Proteins co-purifying with tagged human claudin-15 in dog MDCK-C7 kidney epithelial cells [1-172 of 344]

MDCK-C7 dog kidney epithelial cells were engineered to express human claudin-15 with an N-terminal yellow or cyan fluorescent protein tag, which was then captured with an anti-GFP nanobody. Co-purifying proteins were quantified by label-free mass spectrometry against pull-downs of cytosolic GFP. Claudin-15 forms cation- and water-permeable paracellular channels, mainly in the intestine.

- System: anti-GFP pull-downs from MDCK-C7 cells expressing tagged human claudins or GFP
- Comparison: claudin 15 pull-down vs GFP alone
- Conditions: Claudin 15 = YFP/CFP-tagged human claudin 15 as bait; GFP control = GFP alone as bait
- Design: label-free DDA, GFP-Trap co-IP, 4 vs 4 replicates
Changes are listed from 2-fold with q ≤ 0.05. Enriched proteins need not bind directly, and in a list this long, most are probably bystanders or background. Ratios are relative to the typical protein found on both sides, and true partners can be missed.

Of 1962 proteins tested, 344 were enriched.

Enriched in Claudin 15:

| symbol | description | fold change | consistent replicates | q |
| --- | --- | --- | --- | --- |
| OXA1L | OXA1L, mitochondrial inner membrane protein | 170-fold | 4/4 | 2e-06 |
| MLEC | Malectin | 29-fold | 4/4 | 4e-07 |
| STT3A | Dolichyl-diphosphooligosaccharide--protein glycosyltransferase subunit STT3A | 24-fold | 4/4 | 1e-07 |
| OCIAD1 | OCIA domain containing 1 | 17-fold | 4/4 | 3e-06 |
| GPAT4 | Glycerol-3-phosphate acyltransferase 4 | 12-fold | 4/4 | 2e-05 |
| RPN1 | Dolichyl-diphosphooligosaccharide--protein glycosyltransferase subunit 1 | 12-fold | 4/4 | 2e-07 |
| TMX2 | Thioredoxin related transmembrane protein 2 | 12-fold | 4/4 | 4e-06 |
| LPGAT1 | Lysophosphatidylglycerol acyltransferase 1 | 9.5-fold | 4/4 | 5e-06 |
| HSD3B7 | Hydroxy-delta-5-steroid dehydrogenase, 3 beta- and steroid delta-isomerase 7 | 9.4-fold | 4/4 | 1e-06 |
| DERL2 | Derlin | 7.8-fold | 4/4 | 0.0005 |
| ABCD3 | ATP binding cassette subfamily D member 3 | 7.7-fold | 4/4 | 2e-05 |
| SLC25A12 | Solute carrier family 25 member 12 | 7.3-fold | 4/4 | 1e-06 |
| SFXN3 | Sideroflexin | 6.5-fold | 4/4 | 2e-06 |
| DCAKD | Dephospho-CoA kinase domain containing | 6.1-fold | 4/4 | 3e-05 |
| FADS3 | Fatty acid desaturase 3 | 6-fold | 4/4 | 1e-05 |
| LBR | Lamin B receptor | 5.9-fold | 4/4 | 3e-05 |
| SLC25A1 | Solute carrier family 25 member 1 | 5.9-fold | 4/4 | 3e-06 |
| SLC25A11 | Solute carrier family 25 member 11 | 5.8-fold | 4/4 | 5e-05 |
| FAM162A | Family with sequence similarity 162 member A | 5.8-fold | 4/4 | 2e-05 |
| OAS2 | 2-5-oligoadenylate synthetase 2 | 5.7-fold | 4/4 | 3e-06 |
| TECR | Trans-2,3-enoyl-CoA reductase | 5.5-fold | 4/4 | 3e-06 |
| DGKE | Diacylglycerol kinase | 5.3-fold | 4/4 | 0.0001 |
| IMMT | MICOS complex subunit MIC60 | 5.3-fold | 4/4 | 3e-06 |
| GLT8D1 | Glycosyltransferase 8 domain containing 1 | 5.3-fold | 4/4 | 2e-06 |
| MBOAT7 | Membrane bound O-acyltransferase domain containing 7 | 5.2-fold | 4/4 | 2e-05 |
| GAL3ST2 | Galactose-3-O-sulfotransferase 2 | 5.2-fold | 4/4 | 4e-05 |
| GPX8 | Glutathione peroxidase | 5.2-fold | 4/4 | 9e-07 |
| DGAT1 | O-acyltransferase | 5.2-fold | 4/4 | 0.0003 |
| NDUFA9 | Uncharacterized protein | 5.1-fold | 4/4 | 3e-06 |
| DHCR7 | 7-dehydrocholesterol reductase | 5.1-fold | 4/4 | 5e-06 |
| TMEM126B | Transmembrane protein 126B | 5-fold | 4/4 | 6e-06 |
| DAD1 | Dolichyl-diphosphooligosaccharide--protein glycosyltransferase subunit DAD1 | 4.9-fold | 3/3 | 0.0005 |
| SLC35A2 | UDP-galactose translocator | 4.7-fold | 4/4 | 6e-06 |
| SLC2A1 | Solute carrier family 2 member 1 | 4.6-fold | 4/4 | 3e-06 |
| HEPH | Hephaestin | 4.5-fold | 4/4 | 3e-05 |
| TMEM41B | Transmembrane protein 41B | 4.4-fold | 4/4 | 1e-05 |
| STXBP2 | Syntaxin-binding protein 2 | 4.4-fold | 4/4 | 4e-06 |
| CERS2 | Ceramide synthase 2 | 4.4-fold | 4/4 | 3e-05 |
| SCD | Stearoyl-CoA desaturase | 4.4-fold | 4/4 | 6e-06 |
| E2RQW0 | Uncharacterized protein | 4.4-fold | 4/4 | 0.0008 |
| SLC25A13 | Solute carrier family 25 member 13 | 4.3-fold | 4/4 | 2e-06 |
| VPS45 | Vacuolar protein sorting 45 homolog | 4.3-fold | 4/4 | 1e-05 |
| DPM1 | Dolichyl-phosphate mannosyltransferase subunit 1, catalytic | 4.3-fold | 4/4 | 0.0005 |
| HSD17B7 | Hydroxysteroid 17-beta dehydrogenase 7 | 4.3-fold | 4/4 | 5e-06 |
| SLC5A3 | Sodium/myo-inositol cotransporter | 4.2-fold | 4/4 | 4e-06 |
| RDH10 | Retinol dehydrogenase 10 | 4.2-fold | 4/4 | 0.004 |
| YIPF5 | Protein YIPF | 4.2-fold | 4/4 | 3e-06 |
| RDH14 | Retinol dehydrogenase 14 | 4.2-fold | 4/4 | 4e-06 |
| DHRS7B | Dehydrogenase/reductase 7B | 4.2-fold | 4/4 | 5e-05 |
| SLC25A5 | Solute carrier family 25 member 5 | 4.2-fold | 4/4 | 2e-06 |
| OSBPL5 | Oxysterol-binding protein | 4.1-fold | 4/4 | 1e-05 |
| PTDSS1 | Phosphatidylserine synthase 1 | 4.1-fold | 4/4 | 3e-06 |
| SPINT1 | Serine peptidase inhibitor, Kunitz type 1 | 4.1-fold | 4/4 | 0.0006 |
| UFSP2 | UFM1 specific peptidase 2 | 4-fold | 4/4 | 1e-05 |
| TMEM120A | Transmembrane protein 120A | 4-fold | 4/4 | 4e-06 |
| SSR3 | Signal sequence receptor subunit 3 | 4-fold | 4/4 | 1e-05 |
| ABCB1 | ATP binding cassette subfamily B member 1 | 4-fold | 4/4 | 0.0003 |
| TM9SF3 | Transmembrane 9 superfamily member | 4-fold | 4/4 | 6e-06 |
| ABCB10 | ATP binding cassette subfamily B member 10 | 4-fold | 4/4 | 5e-06 |
| VDAC2 | Voltage dependent anion channel 2 | 4-fold | 4/4 | 3e-06 |
| ATAD3A | Uncharacterized protein | 3.9-fold | 4/4 | 1e-06 |
| DDOST | Dolichyl-diphosphooligosaccharide--protein glycosyltransferase 48 kDa subunit | 3.9-fold | 4/4 | 3e-06 |
| FAF2 | Fas associated factor family member 2 | 3.8-fold | 4/4 | 3e-06 |
| PLPP6 | Phospholipid phosphatase 6 | 3.8-fold | 4/4 | 3e-06 |
| UQCRC2 | Ubiquinol-cytochrome c reductase core protein 2 | 3.8-fold | 4/4 | 5e-06 |
| VAMP8 | Vesicle associated membrane protein 8 | 3.8-fold | 4/4 | 7e-06 |
| RER1 | Protein RER1 | 3.8-fold | 4/4 | 6e-05 |
| TOMM22 | Uncharacterized protein | 3.8-fold | 4/4 | 0.0001 |
| EPN3 | Epsin 3 | 3.8-fold | 4/4 | 0.0003 |
| CHCHD3 | MICOS complex subunit | 3.7-fold | 4/4 | 6e-06 |
| VDAC1 | Voltage dependent anion channel 1 | 3.7-fold | 4/4 | 1e-05 |
| J9NZZ6 | Uncharacterized protein | 3.7-fold | 4/4 | 8e-06 |
| B4GALT4 | Beta-1,4-galactosyltransferase 4 | 3.6-fold | 4/4 | 0.0005 |
| SPNS1 | Sphingolipid transporter 1 (putative) | 3.6-fold | 4/4 | 1e-05 |
| GJA1 | Gap junction alpha-1 protein | 3.6-fold | 4/4 | 3e-06 |
| ORMDL2 | ORM1-like protein | 3.6-fold | 4/4 | 0.0003 |
| LRPAP1 | LDL receptor related protein associated protein 1 | 3.6-fold | 4/4 | 4e-06 |
| TMCO1 | Calcium load-activated calcium channel | 3.6-fold | 4/4 | 2e-05 |
| COX18 | COX18, cytochrome c oxidase assembly factor | 3.6-fold | 4/4 | 0.001 |
| CDS2 | Phosphatidate cytidylyltransferase | 3.5-fold | 4/4 | 0.0003 |
| SLC20A1 | Phosphate transporter | 3.5-fold | 4/4 | 6e-06 |
| RAP1B | Uncharacterized protein | 3.5-fold | 4/4 | 2e-05 |
| OSBPL8 | Oxysterol-binding protein | 3.5-fold | 4/4 | 3e-06 |
| PTTG1IP | Uncharacterized protein | 3.5-fold | 4/4 | 0.0001 |
| STOM | Stomatin | 3.5-fold | 4/4 | 5e-06 |
| SDF4 | Stromal cell derived factor 4 | 3.5-fold | 4/4 | 8e-06 |
| TMEM63B | Transmembrane protein 63B | 3.5-fold | 4/4 | 0.0006 |
| GOLT1B | Golgi transport 1B | 3.5-fold | 3/3 | 7e-05 |
| DNAJB12 | Uncharacterized protein | 3.5-fold | 4/4 | 1e-05 |
| GLG1 | Golgi glycoprotein 1 | 3.5-fold | 4/4 | 2e-05 |
| C6H16orf91 | Chromosome 6 C16orf91 homolog | 3.4-fold | 4/4 | 3e-05 |
| SPINT2 | Serine peptidase inhibitor, Kunitz type 2 | 3.4-fold | 4/4 | 9e-05 |
| YIPF3 | Yip1 domain family member 3 | 3.4-fold | 4/4 | 4e-05 |
| RAB9A | Ras-related protein Rab-9A | 3.4-fold | 4/4 | 7e-06 |
| APOOL | MICOS complex subunit | 3.4-fold | 4/4 | 2e-05 |
| B3GAT3 | Galactosylgalactosylxylosylprotein 3-beta-glucuronosyltransferase | 3.4-fold | 4/4 | 1e-05 |
| COX4I1 | Cytochrome c oxidase subunit 4I1 | 3.4-fold | 4/4 | 5e-06 |
| EMD | Emerin | 3.4-fold | 4/4 | 3e-06 |
| ITPR2 | Inositol 1,4,5-trisphosphate receptor type 2 | 3.3-fold | 4/4 | 2e-05 |
| GPAT3 | Glycerol-3-phosphate acyltransferase 3 | 3.3-fold | 4/4 | 3e-06 |
| TIMM23B | Mitochondrial import inner membrane translocase subunit TIM23 | 3.3-fold | 4/4 | 0.0002 |
| PTK7 | Uncharacterized protein | 3.3-fold | 4/4 | 3e-05 |
| NDUFB10 | NADH:ubiquinone oxidoreductase subunit B10 | 3.2-fold | 4/4 | 5e-05 |
| SLC35A1 | CMP-sialic acid transporter | 3.2-fold | 3/3 | 0.01 |
| TMEM201 | Transmembrane protein 201 | 3.2-fold | 4/4 | 5e-06 |
| ZFPL1 | Zinc finger protein like 1 | 3.2-fold | 4/4 | 3e-05 |
| CDC42 | Cell division control protein 42 homolog | 3.2-fold | 4/4 | 3e-06 |
| UBE2G2 | Ubiquitin conjugating enzyme E2 G2 | 3.2-fold | 4/4 | 4e-06 |
| FKBP11 | Peptidylprolyl isomerase | 3.2-fold | 4/4 | 2e-05 |
| FDFT1 | Farnesyl-diphosphate farnesyltransferase 1 | 3.2-fold | 4/4 | 4e-06 |
| DERL1 | Derlin | 3.2-fold | 4/4 | 0.0003 |
| SLC25A3 | Uncharacterized protein | 3.2-fold | 4/4 | 6e-06 |
| ACTC1 | Actin, alpha, cardiac muscle 1 | 3.2-fold | 4/4 | 0.004 |
| GGT6 | Gamma-glutamyltransferase 6 | 3.2-fold | 4/4 | 0.0007 |
| SLC15A4 | Solute carrier family 15 member 4 | 3.2-fold | 4/4 | 0.0001 |
| COX5A | Uncharacterized protein | 3.2-fold | 4/4 | 8e-05 |
| SLC35E1 | Solute carrier family 35 member E1 | 3.2-fold | 4/4 | 0.0005 |
| CERS4 | Ceramide synthase 4 | 3.2-fold | 3/3 | 0.05 |
| TMEM70 | Transmembrane protein 70 | 3.1-fold | 4/4 | 6e-05 |
| YME1L1 | YME1 like 1 ATPase | 3.1-fold | 4/4 | 3e-06 |
| PREB | Prolactin regulatory element binding | 3.1-fold | 4/4 | 3e-05 |
| ABCA8 | ATP binding cassette subfamily A member 8 | 3.1-fold | 4/4 | 3e-05 |
| TGFBR1 | Receptor protein serine/threonine kinase | 3.1-fold | 4/4 | 0.001 |
| NDUFB11 | NADH:ubiquinone oxidoreductase subunit B11 | 3.1-fold | 4/4 | 0.003 |
| TMEM165 | Transmembrane protein 165 | 3.1-fold | 4/4 | 4e-05 |
| VASN | Vasorin | 3.1-fold | 4/4 | 0.0003 |
| NDUFC2 | NADH dehydrogenase [ubiquinone] 1 subunit C2 | 3.1-fold | 4/4 | 8e-05 |
| SEC11A | Signal peptidase complex catalytic subunit SEC11A | 3.1-fold | 4/4 | 8e-05 |
| TMEM33 | Transmembrane protein 33 | 3.1-fold | 4/4 | 3e-06 |
| SEC61A1 | Protein transport protein Sec61 subunit alpha isoform 1 | 3-fold | 4/4 | 6e-06 |
| AUP1 | AUP1, lipid droplet regulating VLDL assembly factor | 3-fold | 4/4 | 3e-06 |
| GALNT3 | Polypeptide N-acetylgalactosaminyltransferase | 3-fold | 4/4 | 6e-05 |
| SSR4 | Signal sequence receptor subunit 4 | 3-fold | 4/4 | 7e-06 |
| SCCPDH | Saccharopine dehydrogenase (putative) | 3-fold | 4/4 | 0.0002 |

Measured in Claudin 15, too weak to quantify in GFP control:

| gene | name | organism | replicates detected |
| --- | --- | --- | --- |
| CLDN15 | Claudin-15 | Homo sapiens | 4/4 |
| TRAM1 | Translocating chain-associated membrane protein 1 | Canis lupus | 4/4 |
| TMEM258 | Dolichyl-diphosphooligosaccharide--protein glycosyltransferase subunit TMEM258 | Canis lupus | 4/4 |
| C15orf48 | Chromosome 15 open reading frame 48 | Canis lupus | 4/4 |
| HMOX1 | Heme oxygenase | Canis lupus | 4/4 |
| SLC38A10 | Solute carrier family 38 member 10 | Canis lupus | 4/4 |
| SDHAF4 | Succinate dehydrogenase complex assembly factor 4 | Canis lupus | 4/4 |
| C2CD2L | C2CD2 like | Canis lupus | 4/4 |
| CLDN6 | Claudin | Canis lupus | 4/4 |
| VAMP7 | Vesicle associated membrane protein 7 | Canis lupus | 4/4 |
| TIMM29 | Translocase of inner mitochondrial membrane 29 | Canis lupus | 4/4 |
| ITFG1 | Integrin alpha FG-GAP repeat containing 1 | Canis lupus | 4/4 |
| ST3GAL2 | ST3 beta-galactoside alpha-2,3-sialyltransferase 2 | Canis lupus | 4/4 |
| TIMM17A | Mitochondrial import inner membrane translocase subunit TIM17 | Canis lupus | 4/4 |
| CYP20A1 | Cytochrome P450 family 20 subfamily A member 1 | Canis lupus | 4/4 |
| SAMM50 | SAMM50 sorting and assembly machinery component | Canis lupus | 4/4 |
| CLDN3 | Claudin-3 | Canis lupus | 4/4 |
| CHPT1 | Choline phosphotransferase 1 | Canis lupus | 4/4 |
| TMEM45B | Transmembrane protein 45B | Canis lupus | 4/4 |
| PIGG | Phosphatidylinositol glycan anchor biosynthesis class G | Canis lupus | 4/4 |
| PIGX | Phosphatidylinositol glycan anchor biosynthesis class X | Canis lupus | 4/4 |
| TIMM21 | Translocase of inner mitochondrial membrane 21 | Canis lupus | 4/4 |
| MUC1 | Uncharacterized protein | Canis lupus | 4/4 |
| ANKRD13A | Ankyrin repeat domain 13A | Canis lupus | 4/4 |
| CIB1 | Calcium and integrin binding 1 | Canis lupus | 4/4 |
| PNPLA8 | Patatin like phospholipase domain containing 8 | Canis lupus | 4/4 |
| TMC4 | Transmembrane channel-like protein | Canis lupus | 4/4 |
| THBD | Thrombomodulin | Canis lupus | 4/4 |
| TVP23B | Golgi apparatus membrane protein TVP23 homolog | Canis lupus | 4/4 |
| GHITM | Growth hormone inducible transmembrane protein | Canis lupus | 4/4 |
| GOSR2 | Uncharacterized protein | Canis lupus | 4/4 |
| SCO1 | SCO1, cytochrome c oxidase assembly protein | Canis lupus | 4/4 |
| MFSD10 | Major facilitator superfamily domain containing 10 | Canis lupus | 4/4 |
| TIMM9 | Translocase of inner mitochondrial membrane 9 | Canis lupus | 4/4 |
| RNF149 | Ring finger protein 149 | Canis lupus | 4/4 |
| JAGN1 | Jagunal homolog 1 | Canis lupus | 4/4 |
| C7H18orf32 | Chromosome 7 C18orf32 homolog | Canis lupus | 4/4 |
| GPAA1 | Glycosylphosphatidylinositol anchor attachment 1 | Canis lupus | 4/4 |

Claudin-15 was detected in the bait pull-downs but not in the GFP control, together with a claudin-6-like dog protein. Several subunits of the oligosaccharyltransferase complex (STT3A, RPN1, DDOST, TMEM258) and of the signal peptidase and translocon machinery (SEC11A, SPCS2, TRAM1) are enriched. This points to co-purification during membrane insertion and folding in the ER. OXA1L, a mitochondrial insertase, shows the largest fold enrichment among proteins also detected in the control.